Title: EPS8 Epidermal growth factor receptor kinase substrate 8 in Bos taurus

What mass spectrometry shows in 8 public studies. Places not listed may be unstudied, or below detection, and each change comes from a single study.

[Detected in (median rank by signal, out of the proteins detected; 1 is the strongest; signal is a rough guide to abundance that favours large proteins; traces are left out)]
- kidney	#1700 of 5200 (1 study)
- arcuate nucleus	#1800 of 4300 (1 study)
- myoblasts	#2300 of 4800 (1 study)
- MDBK cells	#1900 of 3100 (1 study)
- MDBK cells (Bos taurus with Caprine alphaherpesvirus 1)	#1900 of 3100 (1 study)
- testis	#2800 of 4400 (1 study)

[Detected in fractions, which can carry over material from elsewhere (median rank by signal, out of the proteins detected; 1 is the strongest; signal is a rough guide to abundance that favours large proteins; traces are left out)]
- uterine fluid, extracellular vesicles	#290 of 1600 (2 studies, 98 to 490)
- seminal plasma, extracellular vesicles	#460 of 1800 (1 study)